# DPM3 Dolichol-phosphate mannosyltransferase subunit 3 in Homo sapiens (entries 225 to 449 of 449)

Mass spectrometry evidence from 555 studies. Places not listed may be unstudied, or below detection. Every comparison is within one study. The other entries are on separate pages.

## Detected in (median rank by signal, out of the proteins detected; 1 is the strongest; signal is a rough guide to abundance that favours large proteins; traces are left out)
SK-N-BE(2) cells (Homo sapiens with Human alphaherpesvirus 3) [no. 3000 of 5600 (1 study)]
LUHMES cells [no. 2700 of 4700 (2 studies, 2500 to 3000)]
thyroid gland [no. 2500 of 4000 (1 study)]
OVSAHO cells [no. 2800 of 5000 (1 study)]
colon cancer cells [no. 3100 of 6100 (1 study)]
proximal tubular epithelial cells [no. 3200 of 6400 (1 study)]
MOLT-4 cells [no. 3100 of 6100 (1 study)]
PNT1A cells [no. 2900 of 5300 (1 study)]
pancreatic duct-like organoids [no. 2900 of 5200 (2 studies, 2200 to 3600)]
MRC-5 cells [no. 3100 of 5900 (1 study)]
NIH:OVCAR-3 cells [no. 2800 of 4900 (1 study)]
U937 cells [no. 2800 of 4900 (3 studies, 1800 to 3900)]
iPSC-derived myoblasts [no. 3100 of 5700 (1 study)]
induced neurons [no. 3800 of 8700 (2 studies, 3300 to 4400)]
peripheral blood leukemia cells [no. 3100 of 5600 (3 studies, 2700 to 3200)]
EOL-1 cells [no. 3200 of 5900 (1 study)]
RPE1 cells [no. 3000 of 5100 (2 studies, 2000 to 3900)]
NCI-H1975 cells [no. 3700 of 7900 (1 study)]
NT2-D1 cells [no. 2900 of 4800 (1 study)]
keratinocytes [no. 2800 of 4300 (1 study)]
fibroblasts [no. 2900 of 4700 (3 studies, 2400 to 4100)]
umbilical vein endothelial cells [no. 3200 of 5600 (4 studies, 820 to 4400)]
BeWo b30 cells [no. 2700 of 4000 (1 study)]
ovarian carcinoma [no. 2800 of 4400 (1 study)]
peripheral blood leukocytes [no. 2800 of 4100 (1 study)]
placenta barrier model [no. 3600 of 7000 (1 study)]
coronary artery endothelial cells [no. 3000 of 4800 (1 study)]
urinary bladder [no. 2900 of 4600 (1 study)]
perirhinal cortex [no. 3000 of 4900 (1 study)]
KMS-34 cells [no. 3000 of 4700 (1 study)]
MRC-5 cells (Homo sapiens with Simian adenovirus Y25 with Severe acute respiratory syndrome coronavirus 2) [no. 3400 of 5900 (1 study)]
foreskin fibroblasts [no. 3100 of 5100 (2 studies, 2100 to 4100)]
IGROV1 cells [no. 3100 of 5200 (1 study)]
EA.hy926 cells [no. 3900 of 7900 (2 studies, 3500 to 4200)]
colorectal tumor [no. 4400 of 10000 (1 study)]
SD-1 cells [no. 3300 of 5700 (1 study)]
liver metastasis [no. 3700 of 7000 (1 study)]
KG-1 cells [no. 3400 of 6000 (1 study)]
SKM-1 cells [no. 3400 of 6000 (1 study)]
OCI-AML3 cells [no. 3200 of 5200 (2 studies, 2400 to 4000)]
DKFZ-BT66 cells [no. 3400 of 5700 (1 study)]
breast [no. 3900 of 7300 (1 study)]
exocrine pancreas parenchyma [no. 3500 of 5900 (1 study)]
PLB-985 cells [no. 3500 of 5900 (1 study)]
OCI-AML5 cells [no. 3500 of 5900 (1 study)]
colon [no. 3000 of 4400 (4 studies, 1500 to 3200)]
LNCaP cells [no. 3600 of 6400 (4 studies, 3300 to 3900)]
BLM cells [no. 4000 of 7700 (1 study)]
acute myeloid leukemia cells [no. 3000 of 4300 (1 study)]
ME-1 cells [no. 3500 of 5800 (1 study)]
KURAMOCHI cells [no. 3300 of 5100 (1 study)]
BE(2)-C cells [no. 4000 of 7400 (1 study)]
JeKo-1 cells [no. 3500 of 5500 (1 study)]
Mono-Mac-6 cells [no. 3600 of 6000 (1 study)]
naive T cells [no. 3400 of 5400 (1 study)]
bronchial epithelial cells (Homo sapiens with Severe acute respiratory syndrome coronavirus 2) [no. 3400 of 5400 (1 study)]
prostate cancer cells [no. 4300 of 8400 (2 studies, 2200 to 6400)]
A549 cells (Homo sapiens with Influenza A virus) [no. 4400 of 8800 (2 studies, 3300 to 5600)]
NB4 cells [no. 3600 of 6000 (1 study)]
HEL92.1.7 cells [no. 3600 of 5800 (1 study)]
gastric cancer cell lines [no. 4100 of 7500 (1 study)]
tumor pericytes [no. 3600 of 5600 (1 study)]
bronchial epithelial cells (Homo sapiens with Severe acute respiratory syndrome-related coronavirus) [no. 3500 of 5400 (1 study)]
SKOV3-IP1 cells [no. 3800 of 6300 (1 study)]
CA1 region of hippocampus [no. 3500 of 5300 (1 study)]
OCI-AML2 cells [no. 3800 of 6100 (1 study)]
ES-2 cells [no. 3400 of 4800 (1 study)]
CD4+CCR6- T cells [no. 3400 of 5000 (1 study)]
KG-1a cells [no. 3800 of 6000 (1 study)]
Hs 578T cells [no. 3700 of 5800 (1 study)]
hippocampus [no. 3600 of 5300 (1 study)]
Ewing sarcoma xenograft tumors (Homo sapiens with Mus musculus) [no. 3700 of 5600 (1 study)]
cortical organoids [no. 3600 of 5500 (2 studies, 3300 to 4000)]
WM239A cells [no. 4200 of 7200 (1 study)]
articular chondrocytes [no. 4200 of 7200 (1 study)]
BJ-5ta cells [no. 4000 of 6400 (1 study)]
A549 cells (Homo sapiens with Human adenovirus C serotype 5) [no. 3700 of 5600 (1 study)]
AML blasts [no. 3800 of 5800 (2 studies, 3500 to 4100)]
SIG-M5 cells [no. 3800 of 5800 (1 study)]
kidney tubulointerstitium [no. 4200 of 6800 (1 study)]
SW620 cells [no. 4600 of 7900 (1 study)]
MM6 cells [no. 4000 of 5900 (1 study)]
N/TERT-1 keratinocytes [no. 4300 of 6900 (1 study)]
LP-1 cells [no. 4700 of 8100 (1 study)]
TT cells [no. 4800 of 8100 (1 study)]
SNU-423 cells [no. 4300 of 6600 (1 study)]
Hep3B2.1-7 cells [no. 4400 of 6600 (1 study)]
pericytes (Homo sapiens with Severe acute respiratory syndrome coronavirus 2) [no. 4400 of 6500 (1 study)]
hippocampal graft (Homo sapiens with Mus musculus) [no. 4800 of 7600 (1 study)]
mesenchymal stem cells [no. 4500 of 6800 (1 study)]
pericytes (Homo sapiens with Human immunodeficiency virus 1 with Severe acute respiratory syndrome coronavirus 2) [no. 4500 of 6500 (1 study)]
prefrontal cortex [no. 5200 of 8500 (1 study)]
COR-L24 cells [no. 5200 of 8500 (1 study)]
LS180 cells [no. 6000 of 11000 (1 study)]
medulloblastoma [no. 4900 of 7200 (1 study)]
SW1990 cells [no. 4900 of 7000 (1 study)]
Huh7 cells (Homo sapiens with Severe acute respiratory syndrome coronavirus 2) [no. 5100 of 7600 (1 study)]
SU.86.86 cells [no. 5200 of 7900 (1 study)]
Merkel cell carcinoma xenograft tumor (Homo sapiens with Mus musculus) [no. 6100 of 11000 (1 study)]
valve interstitial cells [no. 5200 of 7600 (1 study)]
ARPE-19 cells [no. 5500 of 8300 (1 study)]
KYSE-270 cells [no. 5700 of 8300 (1 study)]
SNU-C5 cells (Homo sapiens with Escherichia coli) [no. 6100 of 9100 (1 study)]
embryoid bodies [no. 6400 of 9500 (1 study)]

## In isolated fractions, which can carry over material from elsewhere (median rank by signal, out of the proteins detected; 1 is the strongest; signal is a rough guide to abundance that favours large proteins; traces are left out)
NLF cells, plasma membrane [no. 79 of 4300 (1 study)]
induced pluripotent stem cells, mitochondria-enriched membranes [no. 72 of 3300 (1 study)]
SH-SY5Y cells, plasma membrane [no. 88 of 4600 (1 study)]
Kelly cells, plasma membrane [no. 99 of 3400 (1 study)]
fibroblasts, mitochondria-enriched membranes [no. 97 of 3100 (1 study)]
NBL-S cells, plasma membrane [no. 120 of 4800 (1 study)]
ARPE-19 cells, late endosomes [no. 110 of 2400 (1 study)]
U2OS cells, mitochondria-enriched membranes [no. 180 of 3900 (1 study)]
umbilical vein endothelial cells, mitochondria [no. 190 of 2900 (1 study)]
neuroblastoma xenograft, plasma membrane [no. 260 of 4300 (1 study)]
umbilical vein endothelial cells, mitochondria (Homo sapiens with Acinetobacter baumannii) [no. 220 of 2600 (1 study)]
IMR-5 cells, plasma membrane [no. 300 of 4500 (1 study)]
NGP cells, plasma membrane [no. 360 of 5500 (1 study)]
THP-1 macrophages, lipid droplets [no. 200 of 1600 (1 study)]
K562 cells, mitochondria insoluble fraction [no. 290 of 2700 (1 study)]
ARPE-19 cells, early endosomes [no. 320 of 2600 (1 study)]
MDA-MB-231 cells, membranes [no. 440 of 4300 (1 study)]
N/TERT keratinocytes, cell surface [no. 460 of 2800 (1 study)]
myeloma plasma cells, cell surface [no. 450 of 2000 (1 study)]
ascites, extracellular vesicles [no. 570 of 2900 (1 study)]
lung, extracellular vesicles [no. 510 of 1800 (1 study)]
SK-N-BE(2)-C cells, plasma membrane [no. 930 of 4900 (1 study)]
NB-EBC1 cells, plasma membrane [no. 950 of 5000 (1 study)]
MDA-MB-231 cells, nucleus [no. 940 of 4600 (1 study)]
16HBE14o- cells, microvesicles [no. 860 of 3800 (1 study)]
retina, RIPA buffer extract [no. 1000 of 4600 (1 study)]
engineered vascular tissue, soluble extract [no. 1500 of 8100 (1 study)]
glioblastoma cells, mitochondria-associated membranes [no. 1700 of 7500 (1 study)]
cerebral cortex, microvessels [no. 1800 of 6100 (1 study)]

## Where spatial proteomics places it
endoplasmic reticulum [Flp-In 293 cells, MRC-5 cells, fibroblasts, HFFF2 cells, U2OS cells, liver, HEK293 cells, SGBS adipocytes, THP-1 cells, iNeurons, A549 cells]

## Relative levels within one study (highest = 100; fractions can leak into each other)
HL-60 cells 100, MM1 cells 78, Kasumi-1 cells 75, ML-2 cells 74, down to PL-21 cells 22
SK-N-AS cells 100, Jurkat cells 79, HEK293T cells 62, CAL-33 cells 49
PLC/PRF/5 cells 100, HuH-1 cells 67, SNU-387 cells 66, HuH-6 cells 50, down to SNU-182 cells 11
SK-MEL-147 cells 100, SK-MEL-2 cells 51, MCF7 cells 50, K562 cells 38, down to Jurkat cells 17
PLC/PRF/5 cells 100, HuH-1 cells 68, SNU-387 cells 65, Huh-6 cells 50, down to SNU-182 cells 11
NCI-H1437 cells culture medium 100
astrocytes 100, GIN8 cells 77, GIN28 cells 48, GIN31 cells 34
fractions of MDA-MB-231 cells: blebbisomes 100, large extracellular vesicles 99, motile vesicles 96, small extracellular vesicles 6

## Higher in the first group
human 1BR3-hTERT immortalized fibroblasts | 6 Gy irradiation (48 h) vs untreated, in PBRM1 knockout cells | 1.4-fold (n=2)
human 22Rv1 prostate cancer cells | PeS-9 (4 µM, 4 h) vs DMSO vehicle | 1.7-fold (n=3)
human 22Rv1 prostate cancer cells | PeS-9 (4 µM, 48 h) vs DMSO vehicle | 1.7-fold (n=3)
human 22Rv1 prostate cancer cells vs human RWPE-1 benign prostate epithelial cells | 22Rv1 prostate cancer cells vs benign RWPE-1 cells, both in MEM | 1.9-fold (n=3)
human A549-ACE2 cells | DZNep vs vehicle, SARS-CoV-2 infected | 1.5-fold (n=4)
adrenal gland tissue from children | adrenocortical tumour vs normal adrenal tissue | 1.6-fold (n=32)
human ASC/TERT1 adipose-derived mesenchymal stem cells carrying an empty vector | osteogenic induction for 14 days vs growth medium (day 0), mock control cells | 2.8-fold (n=3)
primary human brain astrocytes cultured from healthy cortical tissue | SARS-CoV-2 infection vs mock | 1.4-fold (n=3)
human bone marrow-derived mesenchymal stromal cells expanded in culture | adipogenic differentiation (14 days) vs undifferentiated | 2.1-fold (n=5)
human pluripotent stem cell-derived cardiac organoids (DM-matured) with corrected DSP gene | INCB054329 vs vehicle in DSP-corrected organoids | 2.2-fold (n=4)
human cerebral organoids derived from stem cells | day 25 vs day 0 of differentiation | 2-fold (n=4)
extracellular vesicles isolated from the interstitium of human colon tissue | colon tumour vs non-tumour mucosa | 1.5-fold (n=10)
10-week cortical organoids differentiated from human induced pluripotent stem cells vs human induced pluripotent stem cells (UCLiOO017-A-1 line) | cortical organoids (BrainPhys medium) vs undifferentiated iPSCs | 3.3-fold (n=3)
cultured human cells | STM METTL3 inhibitor vs DMSO | 1.4-fold (n=4)
pan-cytokeratin-positive keratinocytes laser-microdissected from FFPE skin biopsies of people | toxic epidermal necrolysis vs healthy skin | 1.8-fold (n=5)
human HCT116 cells with auxin-inducible degron-tagged UPF1 | auxin-induced UPF1 depletion (24 h) vs DMSO | 1.6-fold (n=4)
human HEK293T cells | MG132 vs DMSO in cysteine-free medium | 1.8-fold (n=4)
CD34-positive hematopoietic stem cells from mobilized peripheral blood of healthy donors, expanded in vitro | 14 days on 2D polystyrene vs day 0 | 1.6-fold (n=4)
CD34-positive hematopoietic stem cells from mobilized peripheral blood of healthy donors, expanded in vitro | 14 days on 3D PDMS scaffolds vs day 0 | 1.6-fold (n=4)
human HFF-1 foreskin fibroblasts | HCMV infection (72 h) vs mock, in ZAP knockout cells | quantified only in KO HCMV 72h (n=4)
human HMC3 microglial cells | narciclasine (24 h) vs DMSO | 1.5-fold (n=3)
human HMC3 microglial cells | Torin2 (24 h) vs DMSO | 1.6-fold (n=3)
human Huh7 hepatoma cells | MERS-CoV infection (24 h) vs mock | 1.4-fold (n=3)
proliferative early-passage human IMR90 lung fibroblasts | Inflachromene (5 days) vs untreated | 2.1-fold (n=3)
human Ff-I01 iPSCs differentiated into hepatocyte-like cells in 2D culture | day 4 of differentiation vs day 0 iPSCs | 1.8-fold (n=2)
human Ff-I01 iPSCs differentiated into hepatocyte-like cells in 2D culture | day 7 of differentiation vs day 0 iPSCs | 2.1-fold (n=3)
human Ff-I01 iPSCs differentiated into hepatocyte-like cells in 2D culture | day 9 of differentiation vs day 0 iPSCs | 1.9-fold (n=3)
human Ff-I01 iPSCs differentiated into hepatocyte-like cells in 2D culture | day 11 of differentiation vs day 0 iPSCs | 1.7-fold (n=3); this study has 3 more such comparisons
human K029A melanoma cells | chronic BRAF-inhibitor resistant vs parental, both DMSO-treated | 1.5-fold (n=3)
lysosomes isolated by Lyso-IP from human K562 CRISPRi cells (total lysosomal extract) | ATP6V1E1 knockdown vs non-targeting control | 1.3-fold (n=3)
human K562 chronic myeloid leukemia cells and their imatinib-resistant derivative ImR | imatinib-resistant ImR vs parental K562, both drug-free | 3.2-fold (n=4)
human MDA-MB-231 triple-negative breast cancer cells | cisplatin-resistant vs cisplatin-sensitive | 1.5-fold (n=3)
human MDA-MB-231 triple-negative breast cancer cells | radioresistant vs parental (radiosensitive) | 1.8-fold (n=3)
WHO grade I meningioma tumour tissue from patients | formalin-fixed paraffin-embedded vs fresh frozen preservation | 3.3-fold (n=8)
hSYN1::dTomato-positive cells FACS-sorted from telencephalic organoids grown from human H9 dual reporter stem cells | day 120 vs day 40 in hSYN1::dTomato+ neurons | 1.4-fold (n=3)
pancreatic cells differentiated in vitro from human embryonic stem cell line HUES8 | day 59 duct-like organoids vs day 13 pancreatic progenitors | 1.8-fold (n=3)
human RPE1 cells arrested in G1 with palbociclib | palbociclib alone (enlarged) vs palbociclib plus Torin1 for 6 days | 1.5-fold (n=3)
human RPE1 cells arrested in G1 with palbociclib | enlarged cells vs contact-inhibited cells, both in palbociclib for 6 days | 1.4-fold (n=3)
in vitro differentiated human SGBS adipocytes | rosiglitazone vs DMSO (8 days) | 2-fold (n=3)
in vitro differentiated human SGBS adipocytes | 10 µM TBBPA vs DMSO (8 days) | 2.3-fold (n=4)
in vitro differentiated human SGBS adipocytes | 10 µM TBBPS vs DMSO (8 days) | 1.9-fold (n=4)
in vitro differentiated human SGBS adipocytes | 10 µM TCBPA vs DMSO (8 days) | 1.6-fold (n=4)
in vitro differentiated human SGBS adipocytes | 10 µM TCBPS vs DMSO (8 days) | 1.6-fold (n=4)
human SH-SY5Y neuroblastoma cells | differentiated vs undifferentiated, wild type | 1.9-fold (n=3)
human SH-SY5Y neuroblastoma cells | retinoic acid in 10% FBS for 6 days vs undifferentiated | 3.2-fold (n=3)
human SH-SY5Y neuroblastoma cells | retinoic acid then retinoic acid plus TPA in 10% FBS for 6 days vs undifferentiated | 3-fold (n=3)
human SH-SY5Y neuroblastoma cells | retinoic acid in 3% FBS for 6 days vs undifferentiated | 2.6-fold (n=3)
human SH-SY5Y neuroblastoma cells | retinoic acid then retinoic acid plus TPA in 3% FBS for 6 days vs undifferentiated | 3.1-fold (n=3)
undifferentiated human THP-1 monocytic cells | 20 nm ammonium gold nanoparticles (15 µg/mL, 24 h) vs untreated | 1.7-fold (n=3)
PMA-differentiated human THP-1 macrophages stimulated with LPS and IFNγ for 3 h | 2-bromopalmitate vs DMSO vehicle | 2.3-fold (n=3)
PMA-differentiated human THP-1 macrophages vs human THP-1 cells | PMA-differentiated M0 macrophages vs undifferentiated THP-1 monocytes | 3.4-fold (n=3)
human U937 promonocytic cells | DON vs untreated | 1.4-fold (n=3)
human U937 promonocytic cells | DON plus prostratin vs untreated | 1.4-fold (n=3)
tissue-engineered human veins | reconditioning with whole blood vs decellularized | 1.3-fold (n=15)

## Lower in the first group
human 22Rv1 prostate cancer cells | long-term zinc treatment vs untreated | 1.7-fold (n=3)
migrasomes purified from human 786-O renal carcinoma cells | ITM2B knockdown vs control | 1.9-fold (n=3)
human A375 melanoma cells | gemcitabine (20 nM, 24 h) vs untreated | 2-fold (n=3)
human Calu-3 lung adenocarcinoma cells | ancestral SARS-CoV-2 (7 days) vs UV-inactivated ancestral virus | 1.3-fold (n=3)
human neural stem cells differentiated in culture for 14 days vs human neural stem cells in culture | 14 days of differentiation (PBS) vs undifferentiated | 1.8-fold (n=3)
human HEK293 wild-type cells | hypoxia (1% O2, 1 week) vs normoxia (21% O2) | 1.7-fold (n=3)
human HEK293T cells | chronic heat stress 39 °C for 1 day vs 37 °C, Hsp90β knockout | 1.6-fold (n=3)
human HEK293T cells | NDUFB10 knockout vs wild type | 1.7-fold (n=3)
immature hepatocytes (day 16 of differentiation) derived from human embryonic stem cells | HNF4A DNA-binding domain deletion vs wild type, at day 16 | 1.8-fold (n=4)
3D spheroids of primary human hepatocytes | serum-free substitute vs fetal bovine serum at seeding, 3 weeks culture | 1.8-fold (n=4)
human KM-12 colorectal cancer cells | 100 nM CG-428 (2 h) vs DMSO | 2.9-fold (n=3)
human KM-12 colorectal cancer cells | 100 nM JWJ-378 (6 h) vs DMSO | 2.5-fold (n=3)
human MDA-MB-231 breast cancer cells vs human MCF-10A breast epithelial cells | MDA-MB-231 triple-negative breast cancer cells vs non-tumorigenic MCF-10A cells | 1.5-fold (n=9)
human OE33 oesophageal adenocarcinoma cells | radioresistant OE33R vs parental radiosensitive OE33P | 1.5-fold (n=4)
formalin-fixed paraffin-embedded pancreas tissue from people | acinar cell carcinoma vs normal | 3.4-fold (n=9)
formalin-fixed paraffin-embedded pancreas tissue from people | pancreatoblastoma vs normal | 3.3-fold (n=9)
human U251 glioblastoma cells under continuous temozolomide treatment | temozolomide for 6 days vs untreated | 2.4-fold (n=5)
human WaGa Merkel cell carcinoma cells | TA shRNA knockdown vs wild type (10 days) | 1.9-fold (n=3)

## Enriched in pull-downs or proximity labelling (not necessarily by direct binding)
human HEK293T cells expressing EMC3-mScarlet epitope-tag constructs | ER-tag anti-HA IP vs control-tag IP | quantified only in ER IP (n=3)
anti-FLAG pull-downs from human Huh7 cells expressing FLAG-tagged dengue virus envelope protein | wild-type envelope pull-down vs control pull-down | quantified only in Huh7 WT E (n=3)
anti-FLAG pull-downs from human MDA-MB-231 cells | Flag-UBL3 pull-down vs Flag empty vector | quantified only in Flag-UBL3 (n=3)
streptavidin-type (NeutrAvidin) enrichment of probe-labelled proteins from human SJSA-1 cells | OB-b3 probe vs parent compound OB-b alone | quantified only in probe (n=4)

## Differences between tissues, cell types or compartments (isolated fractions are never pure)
Homo sapiens | primary adipocytes vs stromal vascular fraction | 1.5-fold higher (n=7)
Homo sapiens CD4+ T cells | membrane/organelle fraction vs cytosol, resting cells | 3.6-fold higher (n=3)
Homo sapiens hCMEC/D3 cells | plasma membrane vs crude membrane in hCMEC/D3 cells | 1.5-fold lower (n=3)
extracellular vesicles from human MDA-MB-231 breast cancer cells | MoVes vs small EVs | 17-fold higher (n=3)
Homo sapiens | hSYN1::dTomato+ neurons vs SOX2::EGFP+ progenitors at day 40 | 2.2-fold lower (n=3)
Homo sapiens | PC3 vs 22RV1 cells, both vehicle controls in full medium | 9.1-fold lower (n=2)